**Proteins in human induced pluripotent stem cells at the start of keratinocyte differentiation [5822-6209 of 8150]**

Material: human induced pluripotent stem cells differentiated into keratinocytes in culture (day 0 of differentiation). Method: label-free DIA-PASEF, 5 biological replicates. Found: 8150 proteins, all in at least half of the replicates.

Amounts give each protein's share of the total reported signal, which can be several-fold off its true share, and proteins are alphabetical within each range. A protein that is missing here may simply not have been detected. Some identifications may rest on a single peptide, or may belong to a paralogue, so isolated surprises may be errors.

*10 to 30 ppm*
Gene,Protein
ABHD14B,Putative protein-lysine deacylase ABHD14B
ABHD5,1-acylglycerol-3-phosphate O-acyltransferase ABHD5
ABL1,Tyrosine-protein kinase ABL1
ABR,Active breakpoint cluster region-related protein
ACOX3,Peroxisomal acyl-coenzyme A oxidase 3
ACSF2,"Medium-chain acyl-CoA ligase ACSF2, mitochondrial"
ACTR6,Actin-related protein 6
ACVR2B,Activin receptor type-2B
AGAP1,"Arf-GAP with GTPase, ANK repeat and PH domain-containing protein 1"
AGMAT,"Guanidino acid hydrolase, mitochondrial"
AHDC1,Transcription factor Gibbin
AKR1C2,Aldo-keto reductase family 1 member C2
AKT1S1,Proline-rich AKT1 substrate 1
ALKBH7,"Alpha-ketoglutarate-dependent dioxygenase alkB homolog 7, mitochondrial"
AMPH,Amphiphysin
ANKRD27,Ankyrin repeat domain-containing protein 27
AOX1,Aldehyde oxidase
AP5M1,AP-5 complex subunit mu-1
APAF1,Apoptotic protease-activating factor 1
APLF,Aprataxin and PNK-like factor
APOOL,MICOS complex subunit MIC27
ARG1,Arginase-1
ARHGAP32,Rho GTPase-activating protein 32
ARHGEF5,Rho guanine nucleotide exchange factor 5
ARL4A,ADP-ribosylation factor-like protein 4A
ARL6IP6,ADP-ribosylation factor-like protein 6-interacting protein 6
ARMC5,Armadillo repeat-containing protein 5
ARPP19,cAMP-regulated phosphoprotein 19
ASAP1,"Arf-GAP with SH3 domain, ANK repeat and PH domain-containing protein 1"
ASB3,Ankyrin repeat and SOCS box protein 3
ASRGL1,Isoaspartyl peptidase/L-asparaginase
ATAD2,ATPase family AAA domain-containing protein 2
ATF6,Cyclic AMP-dependent transcription factor ATF-6 alpha
ATG101,Autophagy-related protein 101
ATG13,Autophagy-related protein 13
ATG16L1,Autophagy-related protein 16-1
ATP1A3,Sodium/potassium-transporting ATPase subunit alpha-3
ATP9A,Probable phospholipid-transporting ATPase IIA
ATPAF2,ATP synthase mitochondrial F1 complex assembly factor 2
BAG4,BAG family molecular chaperone regulator 4
BANP,Protein BANP
BICD1,Protein bicaudal D homolog 1
BIRC5,Baculoviral IAP repeat-containing protein 5
BNIP2,BCL2/adenovirus E1B 19 kDa protein-interacting protein 2
BORCS5,BLOC-1-related complex subunit 5
BORCS6,BLOC-1-related complex subunit 6
BRMS1,Breast cancer metastasis-suppressor 1
CADM1,Cell adhesion molecule 1
CADM4,Cell adhesion molecule 4
CALCOCO1,Calcium-binding and coiled-coil domain-containing protein 1
CAMLG,Guided entry of tail-anchored proteins factor CAMLG
CARMIL2,"Capping protein, Arp2/3 and myosin-I linker protein 2"
CASKIN2,Caskin-2
CC2D1B,Coiled-coil and C2 domain-containing protein 1B
CCDC127,Coiled-coil domain-containing protein 127
CCDC85C,Coiled-coil domain-containing protein 85C
CCNT1,Cyclin-T1
CD59,CD59 glycoprotein
CD74,HLA class II histocompatibility antigen gamma chain
CDAN1,Codanin-1
CDC6,Cell division control protein 6 homolog
CDK17,Cyclin-dependent kinase 17
CENPB,Major centromere autoantigen B
CEP135,Centrosomal protein of 135 kDa
CES1,Liver carboxylesterase 1
CHCHD1,Small ribosomal subunit protein mS37
CHDH,"Choline dehydrogenase, mitochondrial"
CHSY1,Chondroitin sulfate synthase 1
CINP,Cyclin-dependent kinase 2-interacting protein
CLCN7,H(+)/Cl(-) exchange transporter 7
CNKSR2,Connector enhancer of kinase suppressor of ras 2
CNMD,Leukocyte cell-derived chemotaxin 1
CNOT8,CCR4-NOT transcription complex subunit 8
COMMD1,COMM domain-containing protein 1
COPS7A,COP9 signalosome complex subunit 7a
CRYBG1,Beta/gamma crystallin domain-containing protein 1
CSTA,Cystatin-A
CTIF,CBP80/20-dependent translation initiation factor
CTNNAL1,Alpha-catulin
CYSTM1,Cysteine-rich and transmembrane domain-containing protein 1
DAP,Death-associated protein 1
DCP1A,mRNA-decapping enzyme 1A
DDHD2,Triacylglycerol hydrolase DDHD2
DENND6A,Protein DENND6A
DGKB,Diacylglycerol kinase beta
DGKZ,Diacylglycerol kinase zeta
DIPK2A,Divergent protein kinase domain 2A
DIS3L,DIS3-like exonuclease 1
DMAC2L,"ATP synthase subunit s, mitochondrial"
DMXL2,DmX-like protein 2
DOCK11,Dedicator of cytokinesis protein 11
DOCK5,Dedicator of cytokinesis protein 5
DOCK9,Dedicator of cytokinesis protein 9
DROSHA,Ribonuclease 3
DSC1,Desmocollin-1
DYNC2LI1,Cytoplasmic dynein 2 light intermediate chain 1
EAPP,E2F-associated phosphoprotein
EDEM3,ER degradation-enhancing alpha-mannosidase-like protein 3
ELMO3,Engulfment and cell motility protein 3
ELOF1,Transcription elongation factor 1 homolog
EMC10,ER membrane protein complex subunit 10
EPC1,Enhancer of polycomb homolog 1
EPG5,Ectopic P granules protein 5 homolog
EPM2AIP1,EPM2A-interacting protein 1
ERBIN,Erbin
ERF,ETS domain-containing transcription factor ERF
ERGIC3,Endoplasmic reticulum-Golgi intermediate compartment protein 3
ETV3,ETS translocation variant 3
F8,Coagulation factor VIII
FAM171A2,Protein FAM171A2
FAM83B,Protein FAM83B
FAM83H,Protein FAM83H
FAM91A1,Protein FAM91A1
FANCA,Fanconi anemia group A protein
FANCG,Fanconi anemia group G protein
FBN3,Fibrillin-3
FBXO46,F-box only protein 46
FEM1B,Protein fem-1 homolog B
FER,Tyrosine-protein kinase Fer
FGFBP3,Fibroblast growth factor-binding protein 3
FIG4,Polyphosphoinositide phosphatase
FRAS1,Extracellular matrix organizing protein FRAS1
FZR1,Fizzy-related protein homolog
GANC,Neutral alpha-glucosidase C
GDPD2,Glycerophosphoinositol inositolphosphodiesterase GDPD2
GEMIN6,Gem-associated protein 6
GLT8D1,Glycosyltransferase 8 domain-containing protein 1
GNPDA2,Glucosamine-6-phosphate deaminase 2
GON4L,GON-4-like protein
GPATCH4,G patch domain-containing protein 4
GPC1,Glypican-1
GPC2,Glypican-2
GPX7,Glutathione peroxidase 7
GSTM4,Glutathione S-transferase Mu 4
HDAC8,Histone deacetylase 8
HELZ2,3'-5' exoribonuclease HELZ2
HIGD1A,"HIG1 domain family member 1A, mitochondrial"
HJURP,Holliday junction recognition protein
HSPA1L,Heat shock 70 kDa protein 1-like
ICA1,Islet cell autoantigen 1
ID1,DNA-binding protein inhibitor ID-1
IFT25,Intraflagellar transport protein 25 homolog
IGSF3,Immunoglobulin superfamily member 3
ING1,Inhibitor of growth protein 1
IP6K1,Inositol hexakisphosphate kinase 1
ITPR2,"Inositol 1,4,5-trisphosphate-gated calcium channel ITPR2"
ITPR3,"Inositol 1,4,5-trisphosphate-gated calcium channel ITPR3"
JADE3,Protein Jade-3
KAT2A,Histone acetyltransferase KAT2A
KBTBD4,Kelch repeat and BTB domain-containing protein 4
KDM8,Bifunctional peptidase and arginyl-hydroxylase JMJD5
KHDRBS2,"KH domain-containing, RNA-binding, signal transduction-associated protein 2"
KHNYN,Protein KHNYN
KIF17,Kinesin-like protein KIF17
KIFAP3,Kinesin-associated protein 3
KLHL25,Kelch-like protein 25
KMT2B,Histone-lysine N-methyltransferase 2B
KNL1,Outer kinetochore KNL1 complex subunit KNL1
KPRP,Keratinocyte proline-rich protein
KTI12,Protein KTI12 homolog
LAMB4,Laminin subunit beta-4
LATS1,Serine/threonine-protein kinase LATS1
LDB2,LIM domain-binding protein 2
LGALS3,Galectin-3
LIAS,"Lipoyl synthase, mitochondrial"
LIG4,DNA ligase 4
LIN37,Protein lin-37 homolog
LIPT2,"Octanoyl-[acyl-carrier-protein]:protein N-octanoyltransferase LIPT2, mitochondrial"
LMF2,Lipase maturation factor 2
LNPK,Endoplasmic reticulum junction formation protein lunapark
LRCH4,Leucine-rich repeat and calponin homology domain-containing protein 4
LRR1,Leucine-rich repeat protein 1
LXN,Latexin
MAN1A2,"Mannosyl-oligosaccharide 1,2-alpha-mannosidase IB"
MAPK6,Mitogen-activated protein kinase 6
MARCHF6,E3 ubiquitin-protein ligase MARCHF6
MARK1,Serine/threonine-protein kinase MARK1
MBD4,Methyl-CpG-binding domain protein 4
MBLAC2,Acyl-coenzyme A thioesterase MBLAC2
MECP2,Methyl-CpG-binding protein 2
MED19,Mediator of RNA polymerase II transcription subunit 19
MEGF8,Multiple epidermal growth factor-like domains protein 8
METTL25,Probable methyltransferase-like protein 25
MEX3C,RNA-binding E3 ubiquitin-protein ligase MEX3C
MGRN1,E3 ubiquitin-protein ligase MGRN1
MME,Neprilysin
MND1,Meiotic nuclear division protein 1 homolog
MRM2,"rRNA methyltransferase 2, mitochondrial"
MRPL57,Large ribosomal subunit protein mL63
MRTFB,Myocardin-related transcription factor B
MSL2,E3 ubiquitin-protein ligase MSL2
MT-ND5,NADH-ubiquinone oxidoreductase chain 5
MTERF4,"Transcription termination factor 4, mitochondrial"
MTFR1L,Mitochondrial fission regulator 1-like
MTHFR,Methylenetetrahydrofolate reductase (NADPH)
MTMR3,"Phosphatidylinositol-3,5-bisphosphate 3-phosphatase MTMR3"
MYLK,"Myosin light chain kinase, smooth muscle"
MYOF,Myoferlin
MYSM1,Deubiquitinase MYSM1
N4BP3,NEDD4-binding protein 3
NDUFA1,NADH dehydrogenase [ubiquinone] 1 alpha subcomplex subunit 1
NEDD1,Protein NEDD1
NEK1,Serine/threonine-protein kinase Nek1
NEK3,Serine/threonine-protein kinase Nek3
NEK7,Serine/threonine-protein kinase Nek7
NGRN,Neugrin
NID1,Nidogen-1
NPRL2,GATOR1 complex protein NPRL2
NSMAF,Protein FAN
NSMCE2,E3 SUMO-protein ligase NSE2
NT5C3B,7-methylguanosine phosphate-specific 5'-nucleotidase
NUDT14,Uridine diphosphate glucose pyrophosphatase NUDT14
OBI1,ORC ubiquitin ligase 1
OPA3,Optic atrophy 3 protein
OPHN1,Oligophrenin-1
OPTN,Optineurin
ORMDL1,ORM1-like protein 1
ORMDL2,ORM1-like protein 2
ORMDL3,ORM1-like protein 3
P4HA2,Prolyl 4-hydroxylase subunit alpha-2
PARP14,Protein mono-ADP-ribosyltransferase PARP14
PCGF6,Polycomb group RING finger protein 6
PDE4DIP,Myomegalin
PDZD8,PDZ domain-containing protein 8
PFKFB4,"6-phosphofructo-2-kinase/fructose-2,6-bisphosphatase 4"
PHF12,PHD finger protein 12
PHLPP1,PH domain leucine-rich repeat-containing protein phosphatase 1
PIAS3,E3 SUMO-protein ligase PIAS3
PIK3C2B,Phosphatidylinositol 4-phosphate 3-kinase C2 domain-containing subunit beta
PIKFYVE,1-phosphatidylinositol 3-phosphate 5-kinase
PIM2,Serine/threonine-protein kinase pim-2
PIP4P2,"Type 2 phosphatidylinositol 4,5-bisphosphate 4-phosphatase"
PKMYT1,Membrane-associated tyrosine- and threonine-specific cdc2-inhibitory kinase
PKP3,Plakophilin-3
PLA2G12A,Group XIIA secretory phospholipase A2
PLCXD1,PI-PLC X domain-containing protein 1
PM20D2,Xaa-Arg dipeptidase
PMF1,Polyamine-modulated factor 1
PNMA8A,Paraneoplastic antigen-like protein 8A
POGK,Pogo transposable element with KRAB domain
POLI,DNA polymerase iota
POLR2M,DNA-directed RNA polymerase II subunit GRINL1A
POMK,Protein O-mannose kinase
POMT2,Protein O-mannosyl-transferase 2
PPP2R3C,Serine/threonine-protein phosphatase 2A regulatory subunit B'' subunit gamma
PPP4R3B,Serine/threonine-protein phosphatase 4 regulatory subunit 3B
PPP6R2,Serine/threonine-protein phosphatase 6 regulatory subunit 2
PRKD3,Serine/threonine-protein kinase D3
PRKRIP1,PRKR-interacting protein 1
PTAR1,Protein prenyltransferase alpha subunit repeat-containing protein 1
R3HCC1L,Coiled-coil domain-containing protein R3HCC1L
RAD17,Cell cycle checkpoint protein RAD17
RAD51AP1,RAD51-associated protein 1
RAD51C,DNA repair protein RAD51 homolog 3
RASA3,Ras GTPase-activating protein 3
RASAL2,Ras GTPase-activating protein nGAP
RBBP9,Serine hydrolase RBBP9
RBFA,"Putative ribosome-binding factor A, mitochondrial"
RCCD1,RCC1 domain-containing protein 1
REEP4,Receptor expression-enhancing protein 4
REL,Proto-oncogene c-Rel
RETREG2,Reticulophagy regulator 2
RFX3,Transcription factor RFX3
RGL2,Ral guanine nucleotide dissociation stimulator-like 2
RGL3,Ral guanine nucleotide dissociation stimulator-like 3
RLIG1,RNA ligase 1
ROBO1,Roundabout homolog 1
RPAIN,RPA-interacting protein
RREB1,Ras-responsive element-binding protein 1
RTTN,Rotatin
S100A9,Protein S100-A9
SAC3D1,SAC3 domain-containing protein 1
SATB1,DNA-binding protein SATB1
SAV1,Protein salvador homolog 1
SCAF1,"Splicing factor, arginine/serine-rich 19"
SDC4,Syndecan-4
SDE2,Splicing regulator SDE2
SERPINF1,Pigment epithelium-derived factor
SERPING1,Plasma protease C1 inhibitor
SETX,Probable helicase senataxin
SFXN4,Sideroflexin-4
SGSM3,Small G protein signaling modulator 3
SGTB,Small glutamine-rich tetratricopeptide repeat-containing protein beta
SH3GL2,Endophilin-A1
SHPRH,E3 ubiquitin-protein ligase SHPRH
SHROOM2,Protein Shroom2
SIKE1,Suppressor of IKBKE 1
SLC12A7,Solute carrier family 12 member 7
SLC25A15,Mitochondrial ornithine transporter 1
SLC35A2,UDP-galactose translocator
SLC35E2B,Solute carrier family 35 member E2B
SLC39A3,Zinc transporter ZIP3
SLC7A6OS,Probable RNA polymerase II nuclear localization protein SLC7A6OS
SLU7,Pre-mRNA-splicing factor SLU7
SMIM12,Small integral membrane protein 12
SMPD1,Sphingomyelin phosphodiesterase
SNX11,Sorting nexin-11
SNX29,Sorting nexin-29
SNX7,Sorting nexin-7
SORCS2,VPS10 domain-containing receptor SorCS2
STAT6,Signal transducer and activator of transcription 6
STIM2,Stromal interaction molecule 2
STK10,Serine/threonine-protein kinase 10
STOM,Stomatin
STON1,Stonin-1
STX16,Syntaxin-16
STYX,Serine/threonine/tyrosine-interacting protein
SUPT20H,Transcription factor SPT20 homolog
SURF6,Surfeit locus protein 6
SVIL,Supervillin
TAF1A,TATA box-binding protein-associated factor RNA polymerase I subunit A
TAF1D,TATA box-binding protein-associated factor RNA polymerase I subunit D
TAF2,Transcription initiation factor TFIID subunit 2
TBC1D2B,TBC1 domain family member 2B
TBCEL,Tubulin-specific chaperone cofactor E-like protein
TBPL2,TATA box-binding protein-like 2
TCEAL5/TCEAL3,Transcription elongation factor A protein-like 5
TEAD1,Transcriptional enhancer factor TEF-1
TERF1,Telomeric repeat-binding factor 1
TIMM17B,Mitochondrial import inner membrane translocase subunit Tim17-B
TIMM29,Mitochondrial import inner membrane translocase subunit Tim29
TMEM219,Insulin-like growth factor-binding protein 3 receptor
TMEM237,Transmembrane protein 237
TNFRSF8,Tumor necrosis factor receptor superfamily member 8
TNS1,Tensin-1
TOR2A,Torsin-2A
TPRKB,EKC/KEOPS complex subunit TPRKB
TRABD2B,Metalloprotease TIKI2
TRAPPC13,Trafficking protein particle complex subunit 13
TRDMT1,tRNA (cytosine(38)-C(5))-methyltransferase
TRERF1,Transcriptional-regulating factor 1
TSC22D1,TSC22 domain family protein 1
TSC22D2,TSC22 domain family protein 2
TSKU,Tsukushi
TSR3,18S rRNA aminocarboxypropyltransferase
TTC14,Tetratricopeptide repeat protein 14
TTC17,Tetratricopeptide repeat protein 17
TTPAL,Alpha-tocopherol transfer protein-like
TUSC2,Tumor suppressor candidate 2
TYSND1,Peroxisomal leader peptide-processing protease
UBAC1,Ubiquitin-associated domain-containing protein 1
UBE2D2,Ubiquitin-conjugating enzyme E2 D2
UBE2J2,Ubiquitin-conjugating enzyme E2 J2
UBTD2,Ubiquitin domain-containing protein 2
ULK1,Serine/threonine-protein kinase ULK1
USE1,Vesicle transport protein USE1
USP6NL,USP6 N-terminal-like protein
VPS37A,Vacuolar protein sorting-associated protein 37A
VWDE,von Willebrand factor D and EGF domain-containing protein
WASHC3,WASH complex subunit 3
WDFY2,WD repeat and FYVE domain-containing protein 2
WDR19,WD repeat-containing protein 19
WDR73,Integrator complex assembly factor WDR73
WDR81,WD repeat-containing protein 81
WDR89,WD repeat-containing protein 89
XRCC3,DNA repair protein XRCC3
XYLT2,Xylosyltransferase 2
YIPF6,Protein YIPF6
ZBTB12,Zinc finger and BTB domain-containing protein 12
ZBTB39,Zinc finger and BTB domain-containing protein 39
ZBTB4,Zinc finger and BTB domain-containing protein 4
ZBTB8OS,Protein archease
ZC2HC1A,Zinc finger C2HC domain-containing protein 1A
ZC3H8,Zinc finger CCCH domain-containing protein 8
ZC3HAV1L,Zinc finger CCCH-type antiviral protein 1-like
ZC4H2,Zinc finger C4H2 domain-containing protein
ZCCHC17,Zinc finger CCHC domain-containing protein 17
ZCCHC9,Zinc finger CCHC domain-containing protein 9
ZDHHC13,Palmitoyltransferase ZDHHC13
ZFP37,Zinc finger protein 37 homolog
ZFYVE1,Zinc finger FYVE domain-containing protein 1
ZFYVE16,Zinc finger FYVE domain-containing protein 16
ZKSCAN8,Zinc finger protein with KRAB and SCAN domains 8
ZMAT4,Zinc finger matrin-type protein 4
ZMYND11,Zinc finger MYND domain-containing protein 11
ZNF134,Zinc finger protein 134
ZNF221,Zinc finger protein 221
ZNF256,Zinc finger protein 256
ZNF260,Zinc finger protein 260
ZNF521,Zinc finger protein 521
ZNF580,Zinc finger protein 580
ZNF691,Zinc finger protein 691
ZNF7,Zinc finger protein 7
ZNF770,Zinc finger protein 770
ZNF813,Zinc finger protein 813
ZNFX1,NFX1-type zinc finger-containing protein 1
ZRANB3,DNA annealing helicase and endonuclease ZRANB3
ZSWIM8,Zinc finger SWIM domain-containing protein 8